== Trypanosoma cruzi Tc00.1047053508741.300 Probable 26S proteasome regulatory subunit rpn-6.2 ==

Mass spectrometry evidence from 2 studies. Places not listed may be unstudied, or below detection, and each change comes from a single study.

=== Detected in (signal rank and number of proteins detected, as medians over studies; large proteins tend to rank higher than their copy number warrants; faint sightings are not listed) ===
* epimastigotes: #850 of 7500 (1 study)
* amastigotes: #910 of 4700 (1 study)
* trypomastigotes: #930 of 3400 (1 study)
* cultured cells: #940 of 1900 (1 study)
* cultured cells: #1300 of 1900 (1 study)